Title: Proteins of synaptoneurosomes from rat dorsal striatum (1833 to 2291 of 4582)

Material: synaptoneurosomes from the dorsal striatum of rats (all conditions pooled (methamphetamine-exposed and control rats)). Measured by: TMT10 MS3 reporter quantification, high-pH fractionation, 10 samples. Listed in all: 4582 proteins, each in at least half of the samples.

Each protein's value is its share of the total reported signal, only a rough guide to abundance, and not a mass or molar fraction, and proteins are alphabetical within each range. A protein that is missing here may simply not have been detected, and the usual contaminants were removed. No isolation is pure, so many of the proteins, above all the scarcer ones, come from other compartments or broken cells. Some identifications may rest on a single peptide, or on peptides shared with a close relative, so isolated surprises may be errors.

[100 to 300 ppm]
gene	protein_name
Abhd10	Palmitoyl-protein thioesterase ABHD10, mitochondrial
Abhd3	Abhydrolase domain containing 3, phospholipase
Ablim1	Actin-binding LIM protein 1
Acaa2	3-ketoacyl-CoA thiolase, mitochondrial
Acaca	Acetyl-CoA carboxylase 1
Ace	Angiotensin-converting enzyme
Ache	Acetylcholinesterase
Aco1	Cytoplasmic aconitate hydratase
Acsl3	Fatty acid CoA ligase Acsl3
Acvr1b	Activin receptor type-1B
Acvr1c	Activin receptor type-1C
Acyp2	Acylphosphatase-2
Adam10	Disintegrin and metalloproteinase domain-containing protein 10
Adam11	ADAM metallopeptidase domain 11
Adgrb3	Adhesion G protein-coupled receptor B3
Agap1	ArfGAP with GTPase domain, ankyrin repeat and PH domain 1
Agap3	ArfGAP with GTPase domain, ankyrin repeat and PH domain 3
Aip	AH receptor-interacting protein
Akap1	A-kinase anchor protein 1, mitochondrial
Alb	Albumin
Aldh1a7	Aldehyde dehydrogenase, cytosolic 1
Aldh3a2	Aldehyde dehydrogenase family 3 member A2
Ankmy2	Ankyrin repeat and MYND domain containing 2
Ano10	Anoctamin
Ap1b1	AP-1 complex subunit beta-1
Ap3m2	AP-3 complex subunit mu-2
Apmap	Adipocyte plasma membrane-associated protein
Arf4	ADP-ribosylation factor 4
Arfgap1	ADP-ribosylation factor GTPase-activating protein 1
Arfgef1	Brefeldin A-inhibited guanine nucleotide-exchange protein 1
Arfgef3	ARFGEF family member 3
Arl15	ADP-ribosylation factor like GTPase 15
Armc6	Armadillo repeat containing 6
Arrb1	Beta-arrestin-1
Arvcf	Splicing regulator ARVCF
Asap2	ArfGAP with SH3 domain, ankyrin repeat and PH domain 2
Asic4	Acid-sensing ion channel 4
Aspa	Aspartoacylase
Astn1	Astrotactin 1
Atg3	Ubiquitin-like-conjugating enzyme ATG3
Atp5f1d	ATP synthase F(1) complex subunit delta, mitochondrial
Atp6v0c	V-type proton ATPase 16 kDa proteolipid subunit c
Aup1	Lipid droplet-regulating VLDL assembly factor AUP1
Avl9	AVL9 cell migration associated
Bcr	Breakpoint cluster region protein
Bles03	UPF0696 protein C11orf68 homolog
Bltp1	Similar to RIKEN cDNA D630029K19
Bmpr2	receptor protein serine/threonine kinase
Bnip3	BCL2 interacting protein 3
Brinp1	BMP/retinoic acid-inducible neural-specific protein 1
Brsk2	Serine/threonine-protein kinase BRSK2
Bsdc1	BSD domain containing 1
Btbd8	BTB/POZ domain-containing protein 8
Bzw1	eIF5-mimic protein 2
C2cd5	C2 calcium-dependent domain containing 5
Ca2	Carbonic anhydrase 2
Cacna1c	Voltage-dependent L-type calcium channel subunit alpha-1C
Camk2n1	Calcium/calmodulin-dependent protein kinase II inhibitor 1
Capn2	Calpain-2 catalytic subunit
Capns1	Calpain small subunit 1
Ccdc6	Coiled-coil domain containing 6
Ccm2	CCM2 scaffold protein
Ccny	Cyclin Y
Cd48	CD48 antigen
Cdh20	Cadherin-20
Cdh6	Cadherin-6
Cdk18	Cyclin-dependent kinase 18
Cdk5	Cyclin-dependent kinase 5
Cfap418	Cilia- and flagella-associated protein 418
Chgb	Secretogranin-1
Chid1	Chitinase domain-containing protein 1
Chl1	Cell adhesion molecule L1-like
Chmp2a	Charged multivesicular body protein 2A
Chmp5	Charged multivesicular body protein 5
Cldn10	Claudin 10
Clec2l	C-type lectin domain family 2 member L
Clint1	Clathrin interactor 1
Clip1	CAP-Gly domain-containing linker protein 1
Clmn	Calmin
Clptm1	CLPTM1 regulator of GABA type A receptor forward trafficking
Clu	Clusterin
Clvs2	Clavesin-2
Cmc1	COX assembly mitochondrial protein
Cnpy2	Canopy FGF signaling regulator 2
Cnpy3	Canopy FGF signaling regulator 3
Copb2	Coatomer subunit beta'
Cpt2	Carnitine O-palmitoyltransferase 2, mitochondrial
Crabp1	Cellular retinoic acid-binding protein 1
Creld1	Protein disulfide isomerase Creld1
Creld2	Protein disulfide isomerase Creld2
Csnk2a2	Casein kinase 2 alpha 2
Csnk2b	Casein kinase II subunit beta
Ctnnd2	Catenin delta-2
Cul2	Cullin 2
Cul4b	Cullin 4B
Cxcl12	Stromal cell-derived factor 1
Cyria	CYFIP related Rac1 interactor A
Cys1	Cystin 1
Cyth2	Cytohesin-2
D2hgdh	D-2-hydroxyglutarate dehydrogenase, mitochondrial
Dad1	Dolichyl-diphosphooligosaccharide--protein glycosyltransferase subunit DAD1
Dap3	Small ribosomal subunit protein mS29
Dbnl	Drebrin-like protein
Dctn6	Dynactin subunit 6
Ddah2	Putative hydrolase DDAH2
Dennd5a	DENN domain-containing protein 5A
Dhrs1	Dehydrogenase/reductase 1
Dhrs7	Dehydrogenase/reductase 7
Diras1	DIRAS family GTPase 1
Dlgap4	Disks large-associated protein 4
Dmac2l	ATP synthase subunit s, mitochondrial
Dnaja3	DnaJ heat shock protein family (Hsp40) member A3
Dnajb11	DnaJ homolog subfamily B member 11
Dnajc19	DnaJ heat shock protein family (Hsp40) member C19
Dnlz	DNL-type zinc finger
Dnpep	Aspartyl aminopeptidase
Dock3	Dedicator of cyto-kinesis 3
Dpp3	Dipeptidyl peptidase 3
Dtna	Dystrobrevin
Ecsit	Evolutionarily conserved signaling intermediate in Toll pathway, mitochondrial
Eef1d	Elongation factor 1-delta
Efnb2	Ephrin B2
Eif3j	Eukaryotic translation initiation factor 3 subunit J
Eif4a2	Eukaryotic initiation factor 4A-II
Eif4g1	Eukaryotic translation initiation factor 4 gamma, 1
Eif6	Eukaryotic translation initiation factor 6
Emd	Emerin
Ephb3	receptor protein-tyrosine kinase
Ephx1	Epoxide hydrolase 1
Epn2	Epsin-2
Erlin1	Erlin
Erlin2	Erlin-2
Ermn	Ermin
Esd	S-formylglutathione hydrolase
Etf1	Eukaryotic peptide chain release factor subunit 1
Evi5l	Ecotropic viral integration site 5-like
Exoc1	Exocyst complex component 1
Exoc7	Exocyst complex component 7
F3	Tissue factor
Fabp3	Fatty acid-binding protein, heart
Faf2	FAS-associated factor 2
Fam171a2	Family with sequence similarity 171, member A2
Fam171b	Family with sequence similarity 171, member B
Fam241b	Family with sequence similarity 241 member B
Farsb	Phenylalanine--tRNA ligase beta subunit
Fbxl20	F-box/LRR-repeat protein 20
Fbxo2	F-box protein 2
Fcho2	F-BAR domain only protein 2
Fermt2	FERM domain containing kindlin 2
Fgd1	FYVE, RhoGEF and PH domain containing 1
Fhit	Bis(5'-adenosyl)-triphosphatase
Fkbp4	Peptidyl-prolyl cis-trans isomerase FKBP4
Flad1	FAD synthase
Flii	FLII, actin remodeling protein
Fmn2	Formin 2
Fnbp1	Formin-binding protein 1
Fnbp1l	Formin-binding protein 1-like
Fryl	FRY like transcription coactivator
Fsd1	Fibronectin type 3 and SPRY domain-containing protein
G3bp2	G3BP stress granule assembly factor 2
Gabra2	Gamma-aminobutyric acid receptor subunit alpha-2
Gabra3	Gamma-aminobutyric acid receptor subunit alpha-3
Galk1	Galactokinase 1
Gamt	Guanidinoacetate N-methyltransferase
Gapvd1	GTPase activating protein and VPS9 domains 1
Garnl3	GTPase activating Rap/RanGAP domain-like 3
Gars1	Glycine--tRNA ligase
Gas2l1	Growth arrest-specific 2 like 1
Gatc	Glutamyl-tRNA(Gln) amidotransferase subunit C, mitochondrial
Gba1	Glucosylceramidase
Gbe1	1,4-alpha-glucan branching enzyme
Get3	ATPase Get3
Gipc1	PDZ domain-containing protein GIPC1
Gldc	Glycine cleavage system P protein
Glipr2	GLI pathogenesis-related 2
Gmps	GMP synthase [glutamine-hydrolyzing]
Gnai1	Guanine nucleotide-binding protein G(i) subunit alpha-1
Gnai3	Guanine nucleotide-binding protein G(i) subunit alpha-3
Golga7b	Golgin A7 family, member B
Gpc1	Glypican-1
Gps1	COP9 signalosome complex subunit 1
Gpx4	Phospholipid hydroperoxide glutathione peroxidase
Grm7	Metabotropic glutamate receptor 7
Grm8	Metabotropic glutamate receptor 8
Gsk3a	Glycogen synthase kinase-3 alpha
Gss	Glutathione synthetase
Gsta6	Glutathione S-transferase A6
Gstt3	glutathione transferase
H4c2	Histone H4
Habp4	Intracellular hyaluronan-binding protein 4
Hacd3	Very-long-chain (3R)-3-hydroxyacyl-CoA dehydratase
Hccs	Holocytochrome c-type synthase
Hdac11	Histone deacetylase 11
Hectd4	HECT domain E3 ubiquitin protein ligase 4
Herc4	Probable E3 ubiquitin-protein ligase HERC4
Hexa	Beta-hexosaminidase subunit alpha
Hid1	HID1 domain containing
Hint3	Adenosine 5'-monophosphoramidase HINT3
Hnrnpab	Heterogeneous nuclear ribonucleoprotein A/B
Hnrnpc	Heterogeneous nuclear ribonucleoprotein C
Hnrnpm	Heterogeneous nuclear ribonucleoprotein M
Hprt1	Hypoxanthine-guanine phosphoribosyltransferase
Hsd17b11	Estradiol 17-beta-dehydrogenase 11
Ica1	Islet cell autoantigen 1
Iglon5	IgLON family member 5
Igsf21	Immunoglobulin superfamily member 21
Il1rap	Interleukin-1 receptor accessory protein
Ilvbl	2-hydroxyacyl-CoA lyase 2
Impa1	Inositol monophosphatase 1
Impdh2	Inosine-5'-monophosphate dehydrogenase 2
Ipo5	Importin 5
Isoc1	Isochorismatase domain-containing protein 1
Itga6	Integrin subunit alpha 6
Itgb1bp1	Integrin subunit beta 1 binding protein 1
Itm2b	Integral membrane protein 2B
Itpka	Inositol-trisphosphate 3-kinase A
Jph3	Junctophilin
Jpt1	Jupiter microtubule associated homolog 1
Kcnip4	Kv channel-interacting protein 4
Kcnj6	G protein-activated inward rectifier potassium channel 2
Kpna4	Karyopherin subunit alpha 4
Kpna6	Importin subunit alpha
Ktn1	Kinectin 1
Kyat1	Kynurenine--oxoglutarate transaminase 1
Kyat3	Kynurenine--oxoglutarate transaminase 3
Lamp1	Lysosome-associated membrane glycoprotein 1
Lcmt1	Leucine carboxyl methyltransferase 1
Letmd1	LETM1 domain containing 1
Lims1	LIM and senescent cell antigen-like-containing domain protein
Lin7b	Protein lin-7 homolog B
Lmtk2	Lemur tyrosine kinase 2
LOC100362738	Pyruvate kinase
LOC100362814	RIKEN cDNA D430041D05 gene
LOC100910996	Similar to human chromosome 12 open reading frame 75
LOC108349691	Histone H3
LOC108351377	Large ribosomal subunit protein eL33
LOC120102456	Calcineurin B homologous protein 1-like
LOC679539	Ubiquitin conjugating enzyme E2 V1
LOC685085	40S ribosomal protein S25
Lyn	Tyrosine-protein kinase Lyn
Lypd6	Ly6/PLAUR domain-containing protein 6
Lztfl1	Leucine zipper transcription factor-like protein 1
Lzts1	Leucine zipper putative tumor suppressor 1
Maea	E3 ubiquitin-protein transferase MAEA
Magi2	Membrane-associated guanylate kinase, WW and PDZ domain-containing protein 2
Mapk10	Mitogen-activated protein kinase 10
Mat2b	Methionine adenosyltransferase 2 subunit beta
Matr3	Matrin-3
Mavs	Mitochondrial antiviral-signaling protein
Mblac2	Metallo-beta-lactamase domain containing 2
Mccc1	Methylcrotonoyl-CoA carboxylase subunit alpha, mitochondrial
Me1	NADP-dependent malic enzyme
Mfsd4a	Major facilitator superfamily domain containing 4A
Mien1	Migration and invasion enhancer 1
Mmut	Methylmalonyl-CoA mutase, mitochondrial
Mob4	MOB-like protein phocein
Mpp3	MAGUK p55 subfamily member 3
Mprip	Myosin phosphatase Rho-interacting protein
Mpst	3-mercaptopyruvate sulfurtransferase
Mpzl1	Myelin protein zero-like protein 1
Mrpl1	Mitochondrial ribosomal protein L1
Mrpl13	Mitochondrial ribosomal protein L13
Mrpl21	Mitochondrial ribosomal protein L21
Mrpl39	Mitochondrial ribosomal protein L39
Mrpl46	Large ribosomal subunit protein mL46
Mrpl57	Mitochondrial ribosomal protein L57
Mrpl58	Mitochondrial ribosomal protein L58
Mrps24	Mitochondrial ribosomal protein S24
Mrps26	Small ribosomal subunit protein mS26
Mrps30	Mitochondrial ribosomal protein S30
Msrb2	Methionine-R-sulfoxide reductase B2, mitochondrial
Mtfp1	Mitochondrial fission process protein 1
Mtmr1	Phosphatidylinositol-3,5-bisphosphate 3-phosphatase
Mtmr12	Myotubularin-related protein 12
Mul1	RING-type E3 ubiquitin transferase
Mvb12b	Multivesicular body subunit 12B
Mvp	Major vault protein
Ndrg1	Protein NDRG1
Ndrg4	Protein NDRG4
Ndufb6	NADH dehydrogenase [ubiquinone] 1 beta subcomplex subunit 6
Nebl	Nebulette
Neto1	Neuropilin and tolloid like 1
Nhsl2	NHS-like 2
Nos1	Nitric oxide synthase 1
Nos1ap	Carboxyl-terminal PDZ ligand of neuronal nitric oxide synthase protein
Npc2	NPC intracellular cholesterol transporter 2
Nudcd2	NudC domain-containing protein 2
Nudt11	diphosphoinositol-polyphosphate diphosphatase
Nudt8	Nudix hydrolase 8
Nup85	Nuclear pore complex protein Nup85
Ociad1	OCIA domain-containing protein 1
Oga	Protein O-GlcNAcase
Osbpl2	Oxysterol-binding protein
Oxa1l	OXA1L, mitochondrial inner membrane protein
Padi2	Protein-arginine deiminase type-2
Pag1	Phosphoprotein associated with glycosphingolipid-enriched microdomains 1
Paip1	Poly(A) binding protein interacting protein 1
Pcdh10	Protocadherin 10
Pdcd10	Programmed cell death protein 10
Pdia4	Protein disulfide-isomerase A4
Pdzd11	PDZ domain containing 11
Pecr	Peroxisomal trans-2-enoyl-CoA reductase
Pex5l	PEX5-related protein
Pgls	6-phosphogluconolactonase
Pgrmc1	Membrane-associated progesterone receptor component 1
Phaf1	Phagosome assembly factor 1
Phkg1	Phosphorylase b kinase gamma catalytic chain, skeletal muscle/heart isoform
Pip4k2a	Phosphatidylinositol 5-phosphate 4-kinase type-2 alpha
Pip4k2c	Phosphatidylinositol 5-phosphate 4-kinase type-2 gamma
Pitpnb	Phosphatidylinositol transfer protein beta isoform
Plaa	Phospholipase A-2-activating protein
Plcg1	1-phosphatidylinositol 4,5-bisphosphate phosphodiesterase gamma-1
Plekha5	Pleckstrin homology domain containing A5
Plgrkt	Plasminogen receptor (KT)
Plxna2	Plexin A2
Plxnb1	Plexin B1
Pmm2	Phosphomannomutase
Pnp	Purine nucleoside phosphorylase
Pnpt1	polyribonucleotide nucleotidyltransferase
Pofut1	GDP-fucose protein O-fucosyltransferase 1
Poldip2	DNA polymerase delta interacting protein 2
Ppm1h	Protein phosphatase 1H
Ppp1cc	Serine/threonine-protein phosphatase PP1-gamma catalytic subunit
Ppp1r2	Protein phosphatase inhibitor 2
Ppp4c	Serine/threonine-protein phosphatase 4 catalytic subunit
Pptc7	Protein phosphatase
Prdx4	Peroxiredoxin-4
Prkaca	cAMP-dependent protein kinase catalytic subunit alpha
Prkar1a	cAMP-dependent protein kinase type I-alpha regulatory subunit
Prmt8	Protein arginine methyltransferase 8
Prrt2	Proline-rich transmembrane protein 2
Psmb1	Proteasome subunit beta type-1
Psmc1	26S proteasome regulatory subunit 4
Psmc3	26S proteasome regulatory subunit 6A
Psmd1	26S proteasome non-ATPase regulatory subunit 1
Psmd5	26S proteasome non-ATPase regulatory subunit 5
Ptcd3	Small ribosomal subunit protein mS39
Ptpa	Serine/threonine-protein phosphatase 2A activator
Ptpn23	Tyrosine-protein phosphatase non-receptor type 23
Pycr2	Pyrroline-5-carboxylate reductase 2
Q5U2Q3	Ester hydrolase C11orf54 homolog
Q6MG12	Uncharacterized protein C6orf136 homolog
Qki	KH domain-containing RNA-binding protein QKI
Qng1	Queuosine 5'-phosphate N-glycosylase/hydrolase
Rab18	Ras-related protein Rab-18
Rab27b	Ras-related protein Rab-27B
Rab33a	RAB33A, member RAS oncogene family
Rab39a	RAB39A, member RAS oncogene family
Rabggtb	Geranylgeranyl transferase type-2 subunit beta
Rabl6	RAB, member RAS oncogene family-like 6
Rap1gap	Rap1 GTPase-activating protein
Rap2a	Ras-related protein Rap-2
Rars1	Arginine--tRNA ligase, cytoplasmic
Rasgrp1	RAS guanyl-releasing protein 1
Rdh11	Retinol dehydrogenase 11
Reep1	Receptor expression-enhancing protein
Relch	RAB11 binding and LisH domain, coiled-coil and HEAT repeat containing
Rell2	RELT-like protein 2
Rfk	riboflavin kinase
RGD1304624	Similar to RIKEN cDNA 2700097O09
RGD1306271	Similar to KIAA1549 protein
RGD1309104	Similar to RIKEN cDNA 1700025G04 gene
RGD1564606	Similar to 60S ribosomal protein L23a
Rheb	GTP-binding protein Rheb
Rida	2-iminobutanoate/2-iminopropanoate deaminase
Rpl14	Large ribosomal subunit protein eL14
Rpl26	Large ribosomal subunit protein uL24
Rpl27	Large ribosomal subunit protein eL27
Rpl7	Large ribosomal subunit protein uL30
Rrbp1	Ribosome binding protein 1
Ryr2	Ryanodine receptor 2
S100a1	Protein S100-A1
Scamp2	Secretory carrier-associated membrane protein
Scpep1	Retinoid-inducible serine carboxypeptidase
Sdc3	Syndecan-3
Sec24c	SEC24 homolog C, COPII coat complex component
Sec63	SEC63 homolog, protein translocation regulator
Selenof	Selenoprotein F
Serac1	Serine active site containing 1
Setd7	Histone-lysine N-methyltransferase SETD7
Sh2d5	SH2 domain containing 5
Shisa7	Shisa family member 7
Sik3	non-specific serine/threonine protein kinase
Sipa1l1	Signal-induced proliferation-associated 1-like protein 1
Sirt3	Sirtuin 3
Slc14a1	Urea transporter 1
Slc27a4	Solute carrier family 27 member 4
Slc39a14	Solute carrier family 39 member 14
Slc7a2	Cationic amino acid transporter 2
Slc9a7	Sodium/hydrogen exchanger
Slc9a9	Sodium/hydrogen exchanger 9
Smpdl3b	Acid sphingomyelinase-like phosphodiesterase
Snap29	Synaptosomal-associated protein 29
Snd1	Staphylococcal nuclease domain-containing protein 1
Sorbs2	Sorbin and SH3 domain-containing protein 2
Sort1	Sortilin
Spast	Spastin
Spata2	Spermatogenesis-associated protein 2
Spata2L	Spermatogenesis associated 2-like
Spcs3	Signal peptidase complex subunit 3
Spg7	Mitochondrial inner membrane m-AAA protease component paraplegin
Spon1	Spondin-1
Srp9	Signal recognition particle 9 kDa protein
Sstr2	Somatostatin receptor type 2
Stard3nl	STARD3 N-terminal like
Stat3	Signal transducer and activator of transcription 3
Strip2	Striatin interacting protein 2
Stx12	Syntaxin-12
Stx4	Syntaxin-4
Tacc1	Transforming, acidic coiled-coil containing protein 1
Taldo1	Transaldolase
Taok1	Serine/threonine-protein kinase TAO1
Taok2	Serine/threonine-protein kinase TAO2
Tbc1d10b	TBC1 domain family, member 10b
Tbca	Tubulin-specific chaperone A
Tbcb	Tubulin folding cofactor B
Tbcd	Tubulin-specific chaperone D
Tenm4	Teneurin transmembrane protein 4
Tesc	Tescalcin
Timm10b	Mitochondrial import inner membrane translocase subunit Tim10 B
Timm13	Mitochondrial import inner membrane translocase subunit Tim13
Timm50	Mitochondrial import inner membrane translocase subunit TIM50
Timm8b	Mitochondrial import inner membrane translocase subunit Tim8 B
Timp2	Metalloproteinase inhibitor 2
Tiprl	TIP41-like protein
Tm9sf3	Transmembrane 9 superfamily member
Tm9sf4	Transmembrane 9 superfamily member 4
Tmed7	Transmembrane emp24 domain-containing protein 7
Tmeff1	Tomoregulin-1
Tmem87a	Transmembrane protein 87A
Tmpo	Lamina-associated polypeptide 2, isoform beta
Tnik	TRAF2 and NCK interacting kinase
Tollip	Toll-interacting protein
Tpd52l1	TPD52 like 1
Tprg1l	Tumor protein p63-regulated gene 1-like protein
Trappc14	Trafficking protein particle complex subunit 14
Trim2	Tripartite motif-containing protein 2
Trpm3	Transient receptor potential cation channel, subfamily M, member 3
Trpv2	Transient receptor potential cation channel subfamily V member 2
Tsc1	Hamartin
Tsc22d3	TSC22 domain family protein 3
Ttyh2	Protein tweety homolog
Tubgcp2	Gamma-tubulin complex component
Txnl1	Thioredoxin-like protein 1
Ubqln2	Ubiquilin 2
Uqcc1	Ubiquinol-cytochrome c reductase complex assembly factor 1
Vac14	Protein VAC14 homolog
Vars2	Valine--tRNA ligase, mitochondrial
Vat1	Synaptic vesicle membrane protein VAT-1 homolog
Vgf	Neurosecretory protein VGF
Vps13a	Vacuolar protein sorting 13 homolog A
Vps37c	VPS37C subunit of ESCRT-I
Wbp2	WW domain-binding protein 2
Wdr48	WD repeat-containing protein 48
Yars1	Tyrosine--tRNA ligase, cytoplasmic
Yipf5	Protein YIPF5
Zdhhc14	Palmitoyltransferase
Znrd2	Zinc ribbon domain containing 2
Zzef1	Zinc finger ZZ-type and EF-hand domain containing 1